# Proteome of human MCF-7 breast cancer cells grown as 3D spheroids (1 to 450 of 5407)

MCF-7 is an oestrogen-receptor-positive luminal breast cancer cell line. The cells were grown alone for a week as spheroids in ultra-low-attachment plates in a serum-free mammary medium. They were then dissociated and sorted by flow cytometry before measurement. These spheroids were the reference for co-culture with neural progenitor cells derived from human embryonic stem cells.

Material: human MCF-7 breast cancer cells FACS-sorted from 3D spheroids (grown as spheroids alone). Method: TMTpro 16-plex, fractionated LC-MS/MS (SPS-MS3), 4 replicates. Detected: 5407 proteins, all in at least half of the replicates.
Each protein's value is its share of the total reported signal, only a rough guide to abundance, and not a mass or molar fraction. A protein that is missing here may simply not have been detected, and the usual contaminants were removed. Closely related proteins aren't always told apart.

| gene | accession | share (ppm) | seen in |
| --- | --- | --- | --- |
| KRT8 | P05787 | 20000 | 4/4 |
| AHNAK | Q09666 | 11000 | 4/4 |
| KRT18 | P05783 | 9500 | 4/4 |
| PLEC | Q15149 | 7300 | 4/4 |
| HSP90AA1 | P07900 | 6900 | 4/4 |
| GAPDH | P04406 | 5500 | 4/4 |
| FKBP4 | Q02790 | 5100 | 4/4 |
| EPPK1 | P58107 | 4600 | 4/4 |
| HSPA8 | P11142 | 4600 | 4/4 |
| DYNC1H1 | Q14204 | 4300 | 4/4 |
| KRT19 | P08727 | 4200 | 4/4 |
| FLNA | P21333 | 4000 | 4/4 |
| UGDH | O60701 | 3400 | 4/4 |
| STIP1 | P31948 | 3400 | 4/4 |
| CLTC | Q00610 | 3200 | 4/4 |
| ACTN4 | O43707 | 3200 | 4/4 |
| CTSD | P07339 | 3000 | 4/4 |
| PKM | P14618 | 3000 | 4/4 |
| P4HB | P07237 | 3000 | 4/4 |
| HSPA5 | P11021 | 2800 | 4/4 |
| EEF2 | P13639 | 2700 | 4/4 |
| AARS1 | P49588 | 2700 | 4/4 |
| GDI2 | P50395 | 2700 | 4/4 |
| HSP90AB1 | P08238 | 2600 | 4/4 |
| ENO1 | P06733 | 2600 | 4/4 |
| HSP90B1 | P14625 | 2600 | 4/4 |
| FASN | P49327 | 2500 | 4/4 |
| ACTN1 | P12814 | 2500 | 4/4 |
| UBA1 | P22314 | 2500 | 4/4 |
| FLNB | O75369 | 2500 | 4/4 |
| HNRNPU | Q00839 | 2400 | 4/4 |
| DSP | P15924 | 2400 | 4/4 |
| MYH14 | Q7Z406 | 2300 | 4/4 |
| PRDX1 | Q06830 | 2300 | 4/4 |
| PRKDC | P78527 | 2300 | 4/4 |
| HSPA1A | P0DMV8 | 2300 | 4/4 |
| HNRNPM | P52272 | 2200 | 4/4 |
| G6PD | P11413 | 2200 | 4/4 |
| SPTBN1 | Q01082 | 2100 | 4/4 |
| CRABP2 | P29373 | 2100 | 4/4 |
| PDIA4 | P13667 | 2100 | 4/4 |
| NCL | P19338 | 2000 | 4/4 |
| TUBB3 | Q13509 | 1900 | 4/4 |
| GOLGA4 | Q13439 | 1900 | 4/4 |
| HNRNPA2B1 | P22626 | 1800 | 4/4 |
| PPL | O60437 | 1800 | 4/4 |
| PGK1 | P00558 | 1800 | 4/4 |
| HSPD1 | P10809 | 1800 | 4/4 |
| TRIM28 | Q13263 | 1800 | 4/4 |
| HSPB1 | P04792 | 1700 | 4/4 |
| TUBA1A | Q71U36 | 1700 | 4/4 |
| TKT | P29401 | 1700 | 4/4 |
| IQGAP1 | P46940 | 1700 | 4/4 |
| GPI | P06744 | 1700 | 4/4 |
| SPTAN1 | Q13813 | 1700 | 4/4 |
| YWHAE | P62258 | 1700 | 4/4 |
| EZR | P15311 | 1700 | 4/4 |
| NME2 | P22392 | 1600 | 4/4 |
| TPR | P12270 | 1600 | 4/4 |
| NUMA1 | Q14980 | 1600 | 4/4 |
| ACTB | A0A2R8Y793 | 1600 | 4/4 |
| HNRNPK | P61978 | 1600 | 4/4 |
| HNRNPAB | Q99729 | 1500 | 4/4 |
| AGR2 | O95994 | 1500 | 4/4 |
| PGD | P52209 | 1500 | 4/4 |
| ALDOA | P04075 | 1500 | 4/4 |
| SYNCRIP | O60506 | 1500 | 4/4 |
| CFL1 | P23528 | 1500 | 4/4 |
| MTHFD1 | P11586 | 1500 | 4/4 |
| DDX39B | Q13838 | 1500 | 4/4 |
| HNRNPUL2 | Q1KMD3 | 1400 | 4/4 |
| DNM2 | P50570 | 1400 | 4/4 |
| ATIC | P31939 | 1400 | 4/4 |
| RPS3 | P23396 | 1400 | 4/4 |
| TALDO1 | P37837 | 1400 | 4/4 |
| EPRS1 | P07814 | 1400 | 4/4 |
| AKAP9 | Q99996 | 1400 | 4/4 |
| EIF3A | Q14152 | 1400 | 4/4 |
| DDB1 | Q16531 | 1400 | 4/4 |
| CAND1 | Q86VP6 | 1300 | 4/4 |
| PABPC1 | P11940 | 1300 | 4/4 |
| GDI1 | P31150 | 1300 | 4/4 |
| ASNS | P08243 | 1300 | 4/4 |
| NUDC | Q9Y266 | 1300 | 4/4 |
| PSMD6 | Q15008 | 1300 | 4/4 |
| GSN | P06396 | 1300 | 4/4 |
| MACF1 | Q9UPN3 | 1300 | 4/4 |
| PSMC5 | P62195 | 1300 | 4/4 |
| DDX17 | Q92841 | 1300 | 4/4 |
| HSPA4 | P34932 | 1200 | 4/4 |
| MYO6 | Q9UM54 | 1200 | 4/4 |
| HNRNPC | P07910 | 1200 | 4/4 |
| PDCD6IP | Q8WUM4 | 1200 | 4/4 |
| GTF2I | P78347 | 1200 | 4/4 |
| RANBP2 | P49792 | 1200 | 4/4 |
| EEA1 | Q15075 | 1200 | 4/4 |
| RDX | P35241 | 1200 | 4/4 |
| SNRNP200 | O75643 | 1200 | 4/4 |
| CCT2 | P78371 | 1200 | 4/4 |
| TPM1 | P09493 | 1200 | 4/4 |
| EIF4G1 | Q04637 | 1100 | 4/4 |
| XRCC5 | P13010 | 1100 | 4/4 |
| GANAB | Q14697 | 1100 | 4/4 |
| HUWE1 | Q7Z6Z7 | 1100 | 4/4 |
| IDH2 | P48735 | 1100 | 4/4 |
| TPM3 | P06753 | 1100 | 4/4 |
| PRPF8 | Q6P2Q9 | 1100 | 4/4 |
| SUPT6H | Q7KZ85 | 1100 | 4/4 |
| HYOU1 | Q9Y4L1 | 1100 | 4/4 |
| DDX46 | A0A0C4DG89 | 1100 | 4/4 |
| MYOF | Q9NZM1 | 1100 | 4/4 |
| HEXB | P07686 | 1100 | 4/4 |
| RPL5 | P46777 | 1100 | 4/4 |
| STAT1 | P42224 | 1100 | 4/4 |
| CTTN | Q14247 | 1000 | 4/4 |
| PA2G4 | Q9UQ80 | 1000 | 4/4 |
| TPD52L1 | Q16890 | 1000 | 4/4 |
| MAP4 | E7EVA0 | 1000 | 4/4 |
| EEF1A2 | Q05639 | 1000 | 4/4 |
| SF3B2 | Q13435 | 1000 | 4/4 |
| DHX9 | Q08211 | 1000 | 4/4 |
| HK1 | P19367 | 1000 | 4/4 |
| PHGDH | O43175 | 1000 | 4/4 |
| GARS1 | P41250 | 1000 | 4/4 |
| ERP29 | P30040 | 990 | 4/4 |
| DDX5 | P17844 | 990 | 4/4 |
| ACLY | P53396 | 990 | 4/4 |
| NPEPPS | P55786 | 990 | 4/4 |
| PFN1 | P07737 | 980 | 4/4 |
| PPIA | P62937 | 970 | 4/4 |
| KIF5B | P33176 | 960 | 4/4 |
| ANP32B | Q92688 | 960 | 4/4 |
| EIF3B | P55884 | 960 | 4/4 |
| INPPL1 | O15357 | 950 | 4/4 |
| EIF4A3 | P38919 | 950 | 4/4 |
| CAPN1 | P07384 | 940 | 4/4 |
| SMC3 | Q9UQE7 | 930 | 4/4 |
| H2BC18 | Q5QNW6 | 930 | 4/4 |
| PSME2 | Q9UL46 | 930 | 4/4 |
| GCN1 | Q92616 | 930 | 4/4 |
| IARS1 | P41252 | 920 | 4/4 |
| SF3A1 | Q15459 | 920 | 4/4 |
| SND1 | Q7KZF4 | 910 | 4/4 |
| CARS1 | P49589 | 900 | 4/4 |
| PSMC3 | P17980 | 900 | 4/4 |
| DDX3X | O00571 | 900 | 4/4 |
| USP5 | P45974 | 890 | 4/4 |
| XRCC6 | P12956 | 880 | 4/4 |
| CSDE1 | O75534 | 870 | 4/4 |
| MDH2 | P40926 | 870 | 4/4 |
| HNRNPD | Q14103 | 850 | 4/4 |
| CTNNA1 | P35221 | 850 | 4/4 |
| SF3B1 | O75533 | 850 | 4/4 |
| PAPSS2 | O95340 | 850 | 4/4 |
| TOP2B | Q02880 | 840 | 4/4 |
| USP7 | Q93009 | 840 | 4/4 |
| PRDX6 | P30041 | 840 | 4/4 |
| NONO | Q15233 | 840 | 4/4 |
| FUBP3 | Q96I24 | 830 | 4/4 |
| SMARCC2 | Q8TAQ2 | 830 | 4/4 |
| TRIM25 | Q14258 | 820 | 4/4 |
| TCERG1 | O14776 | 810 | 4/4 |
| SSB | P05455 | 810 | 4/4 |
| KHSRP | Q92945 | 810 | 4/4 |
| MCM4 | P33991 | 810 | 4/4 |
| EFTUD2 | Q15029 | 800 | 4/4 |
| HDLBP | Q00341 | 800 | 4/4 |
| TUBB4B | P68371 | 790 | 4/4 |
| EIF4A1 | P60842 | 790 | 4/4 |
| LARS1 | Q9P2J5 | 780 | 4/4 |
| PABPC4 | Q13310 | 780 | 4/4 |
| PSMD2 | Q13200 | 780 | 4/4 |
| CUL3 | Q13618 | 780 | 4/4 |
| RTCB | Q9Y3I0 | 780 | 4/4 |
| WARS1 | P23381 | 770 | 4/4 |
| YARS1 | P54577 | 770 | 4/4 |
| IDH1 | O75874 | 770 | 4/4 |
| BAG6 | P46379 | 770 | 4/4 |
| GOLGB1 | Q14789 | 770 | 4/4 |
| HNRNPR | O43390 | 770 | 4/4 |
| FBP1 | P09467 | 760 | 4/4 |
| UPF1 | Q92900 | 760 | 4/4 |
| USP15 | Q9Y4E8 | 760 | 4/4 |
| CHD4 | Q14839 | 750 | 4/4 |
| ECHS1 | P30084 | 750 | 4/4 |
| LDHA | P00338 | 750 | 4/4 |
| NSF | P46459 | 740 | 4/4 |
| DST | Q03001 | 740 | 4/4 |
| HNRNPA3 | P51991 | 740 | 4/4 |
| CACYBP | Q9HB71 | 730 | 4/4 |
| SF3B3 | Q15393 | 730 | 4/4 |
| AP2B1 | P63010 | 720 | 4/4 |
| PSMD11 | O00231 | 720 | 4/4 |
| PYGB | P11216 | 710 | 4/4 |
| COPG1 | Q9Y678 | 710 | 4/4 |
| EIF2S1 | P05198 | 710 | 4/4 |
| CDC37 | Q16543 | 710 | 4/4 |
| SFN | P31947 | 710 | 4/4 |
| SARS1 | P49591 | 710 | 4/4 |
| MCM6 | Q14566 | 700 | 4/4 |
| RBM10 | P98175 | 700 | 4/4 |
| ILF3 | Q12906 | 700 | 4/4 |
| ARPC2 | O15144 | 700 | 4/4 |
| ARHGDIA | P52565 | 700 | 4/4 |
| ETFB | P38117 | 700 | 4/4 |
| CGN | Q9P2M7 | 700 | 4/4 |
| NPM1 | P06748 | 690 | 4/4 |
| PUF60 | Q9UHX1 | 690 | 4/4 |
| TFRC | P02786 | 690 | 4/4 |
| CNOT1 | A5YKK6 | 690 | 4/4 |
| TAGLN2 | P37802 | 680 | 4/4 |
| UBR4 | Q5T4S7 | 680 | 4/4 |
| SFPQ | P23246 | 680 | 4/4 |
| EEF1D | P29692 | 680 | 4/4 |
| SCP2 | P22307 | 680 | 4/4 |
| CAD | P27708 | 670 | 4/4 |
| DARS1 | P14868 | 670 | 4/4 |
| ISOC1 | Q96CN7 | 670 | 4/4 |
| CS | O75390 | 670 | 4/4 |
| AP2A1 | O95782 | 670 | 4/4 |
| SNRPA | P09012 | 670 | 4/4 |
| UTRN | P46939 | 670 | 4/4 |
| RBM42 | Q9BTD8 | 660 | 4/4 |
| GOLGA3 | Q08378 | 660 | 4/4 |
| GOT2 | P00505 | 660 | 4/4 |
| DCTN1 | Q14203 | 660 | 4/4 |
| FLNC | Q14315 | 660 | 4/4 |
| CCT8 | P50990 | 660 | 4/4 |
| ATXN2L | Q8WWM7 | 650 | 4/4 |
| MATR3 | A8MXP9 | 650 | 4/4 |
| SART3 | Q15020 | 650 | 4/4 |
| HSPE1 | P61604 | 650 | 4/4 |
| RAD50 | Q92878 | 650 | 4/4 |
| COPB2 | P35606 | 640 | 4/4 |
| COPS4 | Q9BT78 | 640 | 4/4 |
| SUPT5H | O00267 | 640 | 4/4 |
| CCDC6 | Q16204 | 640 | 4/4 |
| CLIC1 | O00299 | 640 | 4/4 |
| HNRNPF | P52597 | 640 | 4/4 |
| COPA | P53621 | 630 | 4/4 |
| PFKP | Q01813 | 630 | 4/4 |
| PARP1 | P09874 | 630 | 4/4 |
| RCC2 | Q9P258 | 630 | 4/4 |
| CLINT1 | Q14677 | 630 | 4/4 |
| RPSA | P08865 | 630 | 4/4 |
| TSN | Q15631 | 620 | 4/4 |
| HNRNPL | P14866 | 620 | 4/4 |
| KARS1 | Q15046 | 620 | 4/4 |
| RPS7 | P62081 | 620 | 4/4 |
| TPM2 | P07951 | 620 | 4/4 |
| RPS3A | P61247 | 620 | 4/4 |
| PFKL | P17858 | 620 | 4/4 |
| STARD10 | Q9Y365 | 610 | 4/4 |
| HNRNPH1 | P31943 | 610 | 4/4 |
| SEPTIN9 | Q9UHD8 | 610 | 4/4 |
| RRM1 | P23921 | 610 | 4/4 |
| ANXA3 | P12429 | 610 | 4/4 |
| SYTL2 | A0A0U1RR07 | 610 | 4/4 |
| IMPDH2 | P12268 | 610 | 4/4 |
| OLA1 | Q9NTK5 | 610 | 4/4 |
| LTA4H | P09960 | 600 | 4/4 |
| SSRP1 | Q08945 | 600 | 4/4 |
| PSMA3 | P25788 | 600 | 4/4 |
| PSMC6 | P62333 | 600 | 4/4 |
| ME1 | P48163 | 600 | 4/4 |
| ZNF185 | O15231 | 600 | 4/4 |
| SRRM2 | Q9UQ35 | 590 | 4/4 |
| CDC42BPB | Q9Y5S2 | 590 | 4/4 |
| MYEF2 | A0A0A0MR39 | 590 | 4/4 |
| FUBP1 | Q96AE4 | 590 | 4/4 |
| YLPM1 | P49750 | 590 | 4/4 |
| EIF4A2 | Q14240 | 590 | 4/4 |
| TPD52L2 | O43399 | 590 | 4/4 |
| YWHAZ | P63104 | 590 | 4/4 |
| GLOD4 | Q9HC38 | 590 | 4/4 |
| NT5C2 | P49902 | 580 | 4/4 |
| EEF1G | P26641 | 580 | 4/4 |
| AKR1C2 | P52895 | 580 | 4/4 |
| NQO1 | P15559 | 580 | 4/4 |
| EIF5 | P55010 | 580 | 4/4 |
| PNP | P00491 | 580 | 4/4 |
| HGS | O14964 | 580 | 4/4 |
| RPS2 | P15880 | 580 | 4/4 |
| ASS1 | P00966 | 570 | 4/4 |
| XRN2 | Q9H0D6 | 570 | 4/4 |
| GRIPAP1 | Q4V328 | 570 | 4/4 |
| HARS1 | P12081 | 570 | 4/4 |
| SAE1 | Q9UBE0 | 570 | 4/4 |
| FKBP15 | Q5T1M5 | 570 | 4/4 |
| SMARCA5 | O60264 | 570 | 4/4 |
| PSMD12 | O00232 | 570 | 4/4 |
| XPO1 | O14980 | 570 | 4/4 |
| DPP3 | Q9NY33 | 570 | 4/4 |
| COPB1 | P53618 | 570 | 4/4 |
| CTNND1 | O60716 | 570 | 4/4 |
| CAP1 | Q01518 | 570 | 4/4 |
| GSPT1 | P15170 | 560 | 4/4 |
| LARP7 | Q4G0J3 | 560 | 4/4 |
| IARS2 | Q9NSE4 | 560 | 4/4 |
| CLIP1 | P30622 | 560 | 4/4 |
| PSMC2 | P35998 | 560 | 4/4 |
| PRDX2 | P32119 | 560 | 4/4 |
| PRDX5 | P30044 | 560 | 4/4 |
| ARHGAP1 | Q07960 | 560 | 4/4 |
| RPS16 | P62249 | 560 | 4/4 |
| GAPDHS | O14556 | 550 | 3/4 |
| SLC3A2 | P08195 | 550 | 4/4 |
| UBA2 | Q9UBT2 | 550 | 4/4 |
| HNRNPUL1 | Q9BUJ2 | 550 | 4/4 |
| CRNKL1 | Q9BZJ0 | 550 | 4/4 |
| ADK | P55263 | 550 | 4/4 |
| SNX2 | O60749 | 540 | 4/4 |
| CCT5 | P48643 | 540 | 4/4 |
| PSMB1 | P20618 | 540 | 4/4 |
| RBM4 | Q9BWF3 | 540 | 4/4 |
| SRSF9 | Q13242 | 540 | 4/4 |
| AQR | O60306 | 540 | 4/4 |
| HNRNPDL | O14979 | 540 | 4/4 |
| UGGT1 | Q9NYU2 | 540 | 4/4 |
| SPTBN2 | O15020 | 530 | 4/4 |
| CKAP5 | Q14008 | 530 | 4/4 |
| DECR1 | Q16698 | 530 | 4/4 |
| USP10 | Q14694 | 530 | 4/4 |
| MCM2 | P49736 | 530 | 4/4 |
| SUPT16H | Q9Y5B9 | 530 | 4/4 |
| DNPEP | Q9ULA0 | 530 | 4/4 |
| ARMT1 | Q9H993 | 530 | 4/4 |
| IDE | P14735 | 530 | 4/4 |
| ACADVL | P49748 | 530 | 4/4 |
| HEXA | P06865 | 530 | 4/4 |
| RPL10A | P62906 | 520 | 4/4 |
| KTN1 | Q86UP2 | 520 | 4/4 |
| CAPZB | P47756 | 520 | 4/4 |
| PAICS | P22234 | 520 | 4/4 |
| SET | Q01105 | 520 | 4/4 |
| DLG1 | Q12959 | 520 | 4/4 |
| GAA | P10253 | 520 | 4/4 |
| ACTR3 | P61158 | 520 | 4/4 |
| EIF4B | P23588 | 520 | 4/4 |
| PCMT1 | P22061 | 520 | 4/4 |
| TPT1 | P13693 | 520 | 4/4 |
| NARS1 | O43776 | 520 | 4/4 |
| OPA1 | O60313 | 520 | 4/4 |
| PDCD6 | O75340 | 520 | 4/4 |
| THRAP3 | Q9Y2W1 | 520 | 4/4 |
| WBP11 | Q9Y2W2 | 510 | 4/4 |
| PSPC1 | Q8WXF1 | 510 | 4/4 |
| SYNE2 | Q8WXH0 | 510 | 4/4 |
| SMC4 | Q9NTJ3 | 510 | 4/4 |
| ATP6V1A | P38606 | 510 | 4/4 |
| DDX42 | Q86XP3 | 510 | 4/4 |
| MCM5 | P33992 | 510 | 4/4 |
| MSI2 | Q96DH6 | 510 | 4/4 |
| SUGT1 | Q9Y2Z0 | 510 | 4/4 |
| RPS10 | P46783 | 510 | 3/4 |
| HNRNPH2 | P55795 | 510 | 4/4 |
| TCEA1 | P23193 | 510 | 4/4 |
| TJP1 | Q07157 | 510 | 4/4 |
| RAD23B | P54727 | 510 | 4/4 |
| UNC45A | Q9H3U1 | 510 | 4/4 |
| MYH10 | P35580 | 510 | 4/4 |
| SHTN1 | A0MZ66 | 510 | 4/4 |
| PTPN1 | P18031 | 510 | 4/4 |
| SETD7 | Q8WTS6 | 510 | 4/4 |
| ILF2 | Q12905 | 510 | 4/4 |
| LMNB1 | P20700 | 500 | 4/4 |
| TPI1 | P60174 | 500 | 4/4 |
| BCLAF1 | Q9NYF8 | 500 | 4/4 |
| SHMT2 | P34897 | 500 | 4/4 |
| LIMA1 | Q9UHB6 | 500 | 4/4 |
| HADHA | P40939 | 500 | 4/4 |
| SMC2 | O95347 | 500 | 4/4 |
| ELAVL1 | Q15717 | 500 | 4/4 |
| LAP3 | P28838 | 500 | 4/4 |
| NHERF1 | O14745 | 500 | 4/4 |
| TRIM16 | O95361 | 490 | 4/4 |
| PSMD1 | Q99460 | 490 | 4/4 |
| NAPA | P54920 | 490 | 4/4 |
| G3BP1 | Q13283 | 490 | 4/4 |
| PDXDC1 | Q6P996 | 490 | 4/4 |
| USP8 | P40818 | 490 | 4/4 |
| CSE1L | P55060 | 490 | 4/4 |
| FAM120A | Q9NZB2 | 490 | 4/4 |
| EDC4 | Q6P2E9 | 490 | 4/4 |
| HSPH1 | Q92598 | 490 | 4/4 |
| ACIN1 | Q9UKV3 | 490 | 4/4 |
| TRAP1 | Q12931 | 490 | 4/4 |
| UBE2N | P61088 | 490 | 4/4 |
| GPD1L | Q8N335 | 480 | 4/4 |
| SEPTIN7 | Q16181 | 480 | 4/4 |
| CDK11B | P21127 | 480 | 4/4 |
| SEC16A | O15027 | 480 | 4/4 |
| CCT4 | P50991 | 480 | 4/4 |
| EIF3I | Q13347 | 480 | 4/4 |
| PMM2 | O15305 | 480 | 4/4 |
| PSME1 | Q06323 | 480 | 4/4 |
| DLD | P09622 | 470 | 4/4 |
| SNX5 | Q9Y5X3 | 470 | 4/4 |
| ACACA | Q13085 | 470 | 4/4 |
| NOP56 | O00567 | 470 | 4/4 |
| AHSA1 | O95433 | 470 | 4/4 |
| NFKB1 | P19838 | 470 | 4/4 |
| AHCY | P23526 | 470 | 4/4 |
| DIAPH1 | O60610 | 470 | 4/4 |
| RABIF | P47224 | 470 | 4/4 |
| PPP2R1A | P30153 | 470 | 4/4 |
| SNX1 | Q13596 | 470 | 4/4 |
| OTUB1 | Q96FW1 | 470 | 4/4 |
| EVPL | Q92817 | 470 | 4/4 |
| VPS45 | Q9NRW7 | 470 | 4/4 |
| DHX15 | O43143 | 460 | 4/4 |
| RBM25 | P49756 | 460 | 4/4 |
| PDPR | Q8NCN5 | 460 | 4/4 |
| COPS2 | P61201 | 460 | 4/4 |
| BLVRB | P30043 | 460 | 4/4 |
| APEH | P13798 | 460 | 4/4 |
| FAM83H | Q6ZRV2 | 460 | 4/4 |
| PPP1R12A | O14974 | 450 | 4/4 |
| RPS13 | P62277 | 450 | 4/4 |
| PPP1R7 | Q15435 | 450 | 4/4 |
| CUL2 | Q13617 | 450 | 4/4 |
| FBXO22 | Q8NEZ5 | 450 | 4/4 |
| PRMT5 | O14744 | 450 | 4/4 |
| VARS1 | P26640 | 450 | 4/4 |
| SPAG9 | O60271 | 450 | 4/4 |
| KPNB1 | Q14974 | 450 | 4/4 |
| PYGL | P06737 | 440 | 4/4 |
| DDX19A | Q9NUU7 | 440 | 4/4 |
| PCK2 | Q16822 | 440 | 4/4 |
| PSMA1 | P25786 | 440 | 4/4 |
| HTATSF1 | O43719 | 440 | 4/4 |
| MCM7 | P33993 | 440 | 4/4 |
| UBA6 | A0AVT1 | 440 | 4/4 |
| ARFIP1 | P53367 | 440 | 4/4 |
| RAE1 | P78406 | 440 | 4/4 |
| ASL | P04424 | 440 | 4/4 |
| SMARCA1 | P28370 | 440 | 4/4 |
| EXOSC10 | Q01780 | 440 | 4/4 |
| ALDH5A1 | P51649 | 440 | 4/4 |
| CSNK2A1 | P68400 | 440 | 4/4 |
| FAM50A | Q14320 | 440 | 4/4 |
| HCFC1 | P51610 | 440 | 4/4 |
| AP3B1 | O00203 | 440 | 4/4 |
| TUBB2A | Q13885 | 440 | 4/4 |
| NUP107 | P57740 | 430 | 4/4 |
| TMOD3 | Q9NYL9 | 430 | 4/4 |
| STK24 | Q9Y6E0 | 430 | 4/4 |
| QARS1 | P47897 | 430 | 4/4 |
| PPCS | Q9HAB8 | 430 | 4/4 |
| NAA15 | Q9BXJ9 | 430 | 4/4 |

Keratin 8 heads the list, with keratins 18 and 19, epiplakin, periplakin and desmoplakin close behind, giving a clear simple-epithelial signature. Cellular retinoic acid-binding protein 2 and UDP-glucose dehydrogenase are also prominent in this line.